**Calumenin (JEQ12_015697), Ovis aries**

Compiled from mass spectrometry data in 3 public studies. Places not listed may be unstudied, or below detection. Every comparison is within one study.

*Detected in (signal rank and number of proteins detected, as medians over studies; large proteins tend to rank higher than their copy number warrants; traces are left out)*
  liver | #530 of 4800 (1 study)
  lymphatic muscle cells | #420 of 770 (1 study)

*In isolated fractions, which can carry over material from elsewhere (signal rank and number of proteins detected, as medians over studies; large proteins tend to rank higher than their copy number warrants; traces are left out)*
  amniotic epithelial cells, culture medium | #70 of 2400 (1 study)
  amniotic epithelial cells, microvesicle-depleted culture medium | #78 of 2100 (1 study)